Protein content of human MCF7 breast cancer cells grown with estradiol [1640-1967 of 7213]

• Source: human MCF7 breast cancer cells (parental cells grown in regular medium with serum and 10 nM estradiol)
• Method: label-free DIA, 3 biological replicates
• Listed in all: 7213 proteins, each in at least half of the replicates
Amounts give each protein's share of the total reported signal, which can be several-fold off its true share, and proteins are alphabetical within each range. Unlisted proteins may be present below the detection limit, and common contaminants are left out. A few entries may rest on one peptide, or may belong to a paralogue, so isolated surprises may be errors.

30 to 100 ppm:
• AACS
• AAMP
• ABCD4
• ABI1
• ABRACL
• ACADVL
• ADGRG4
• ADPRS
• AIP
• AMPD2
• ANKHD1
• ANKRD24
• ANLN
• ANXA11
• AP3B1
• APPBP2
• ARFIP1
• ATP5F1E/ATP5F1EP2
• ATP5MF
• BCAM
• BCCIP
• BRIP1
• BTF3L4
• C8orf33
• CASP7
• CBFB
• CBR3
• CC2D1B
• CCNB1
• CD151
• CDC42SE1
• CDH1
• CDK9
• CHD1L
• CHERP
• CHMP3
• CHMP5
• CIAO1
• CKAP4
• CNP
• COPE
• COPS4
• COPS6
• COPS7A
• CORO1A
• COX7A2L
• COX7C
• CPOX
• CSTF1
• CUL1
• CUL2
• CWF19L1
• DAG1
• DAP3
• DCTN1
• DCTN3
• DCUN1D5
• DDAH1
• DDRGK1
• DDX24
• DDX47
• DHFR
• DHRS4
• DHTKD1
• DIS3
• DKC1
• DNASE2
• DPM3
• DRAP1
• DUSP23
• DYNC1LI1
• EBP
• EED
• EEF1B2
• EHD1
• EHD4
• EIF2B4
• EIF4EBP1
• ELOB
• ELOC
• EMC4
• EMC7
• ENAH
• EPN1
• ETNK1
• EXOC2
• FADD
• FAM136A
• FAM3C
• FBXO22
• FKBP11
• FLII
• GAPVD1
• GAR1
• GATA3
• GBA1
• GHITM
• GLB1
• GMFB
• GMPPB
• GNL3
• GNS
• GOLGA2
• GPKOW
• GPX4
• GSK3B
• GSTZ1
• GTF2E1
• HDHD5
• HERC1
• HID1
• HLA-A
• HMBS
• HPCAL1
• HSDL2
• HSP90AA4P
• HSPA14
• HTATSF1
• HTRA2
• IARS2
• IDH3G
• IGBP1
• IGF2R
• IPO11
• ITGAE
• KDM1A
• KIF2A
• KIF5C
• LANCL1
• LARP4
• LAS1L
• LCMT1
• LEMD2
• LETM1
• LNPEP
• LRMP
• LUC7L3
• MACROH2A1
• MAGED2
• MAP1LC3B2/MAP1LC3B
• MAP2K1
• MAP7
• MAPT
• ME1
• MED14
• METTL1
• MGST1
• MLEC
• MMS19
• MON2
• MOV10
• MPG
• MRPL1
• MRPL16
• MRPL22
• MRPL39
• MRPL4
• MRPL40
• MRPL43
• MRPL53
• MRPS15
• MRPS17
• MRPS35
• MRPS5
• MRRF
• MTIF2
• MVK
• MYO15A
• NCDN
• NCOA5
• NDUFA6
• NDUFB3
• NDUFB4
• NDUFB5
• NDUFB8
• NDUFC2
• NDUFS7
• NDUFV2
• NELFB
• NHSL3
• NIF3L1
• NKTR
• NMD3
• NNT
• NPM3
• NPTN
• NR2C2AP
• NSA2
• NSDHL
• NUBP1
• NUDCD2
• NUP153
• NUP214
• NUP50
• OCIAD1
• OCRL
• OGT
• OSTF1
• OVCA2
• P4HA2
• PAAF1
• PAXX
• PC
• PCLAF
• PCM1
• PCYT1A
• PCYT2
• PDCD2L
• PDCD4
• PDCD5
• PDS5A
• PES1
• PFKM
• PHAX
• PHF5A
• PIK3C2A
• PIR
• PISD
• PLCG1
• PLPBP
• PLS1
• PMPCA
• PMVK
• POGZ
• POLD1
• POLR1G
• POLR3D
• PPCS
• PPIC
• PPIL1
• PPP1R10
• PPP5C
• PPWD1
• PREB
• PRKACA
• PRMT6
• PRP4K
• PRPSAP2
• PRRC1
• PSMD10
• PTMA
• PTPN11
• PYM1
• RABGGTA
• RAD21
• RALA
• RANBP2
• RAP2A
• RBBP4
• RBM42
• RFC2
• RHOT2
• RIDA
• RPA1
• RRBP1
• RRP1B
• RUFY1
• SCARB1
• SCIN
• SCO1
• SCYL1
• SEC16A
• SEC61A1
• SEMA4B
• SF3A2
• SFXN3
• SLC35B2
• SLTM
• SLX9
• SMC3
• SMC4
• SMCHD1
• SMNDC1
• SMPDL3B
• SNAP29
• SPCS1
• SRP19
• SRPRB
• SRRM1
• SRSF10
• SRSF11
• STXBP3
• SUPT6H
• SUPV3L1
• SURF6
• TARS2
• TCAF1
• TCF25
• TES
• THOC1
• THOC2
• THUMPD1
• TIPRL
• TMEM167A
• TMOD3
• TNKS1BP1
• TOMM20
• TP53I3
• TRMT112
• TRNT1
• TSPYL5
• TWF1
• TXLNA
• TXLNG
• TYMS
• UBE2S
• UBL4A
• UBR4
• UBR7
• UBXN1
• UFC1
• UGGT1
• UQCRQ
• USP32
• UTP20
• VAMP3
• VAMP8
• VASP
• VPS29
• VPS33A
• WDR3
• XRCC1
• YME1L1
• YTHDF2
• YY1
• ZC3H11A
• ZC3HAV1
• ZRANB2